Danio rerio aldh16a1 – Aldehyde dehydrogenase 16 family, member A1 [F1QGP1]

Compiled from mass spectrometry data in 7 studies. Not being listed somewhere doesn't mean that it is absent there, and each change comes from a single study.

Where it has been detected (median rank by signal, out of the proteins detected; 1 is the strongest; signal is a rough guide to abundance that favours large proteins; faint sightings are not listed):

* liver [no. 400 of 5200 (1 study)]
* PAC2 cells [no. 670 of 6400 (1 study)]
* embryo [no. 1200 of 3800 (1 study)]
* atrium [no. 2100 of 5300 (1 study)]
* sperm [no. 2000 of 4700 (1 study)]
* ventricle [no. 2200 of 5000 (1 study)]
* larval trunk [no. 3100 of 5700 (1 study)]

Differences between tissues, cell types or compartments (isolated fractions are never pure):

* lens nucleus vs lens cortex [lens of adult wild-type AB zebrafish]: 2.1× lower (n=3)